**CELE_K11H12.7, Protein sleepless in Caenorhabditis elegans**

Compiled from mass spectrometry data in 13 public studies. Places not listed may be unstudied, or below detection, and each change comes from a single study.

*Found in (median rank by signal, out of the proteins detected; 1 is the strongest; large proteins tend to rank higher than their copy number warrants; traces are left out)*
  whole body; #840 of 5100 (3 studies, 490 to 2900)
  dauer larva; #1300 of 3100 (1 study)
  whole organism; #1700 of 4500 (3 studies, 1500 to 2700)
  adult worm; #1200 of 2100 (1 study)
  whole animal; #2400 of 5500 (2 studies, 2200 to 2500)
  larva; #1900 of 3300 (1 study)
  young adult; #2800 of 5200 (2 studies)

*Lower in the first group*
  added Sip1 vs no added chaperone — insoluble fraction of lysate from non-synchronized hsp-17 deletion Caenorhabditis elegans heated at 37 °C — 3.6x (n=4)
  day 5 vs day 1 of adulthood, wild type — whole adult C. elegans worms — 2.1x (n=4)
  cisplatin (300 ug/ml, 6 h) vs untreated — 1-day-old adult Caenorhabditis elegans wild-type worms — 1.4x (n=4)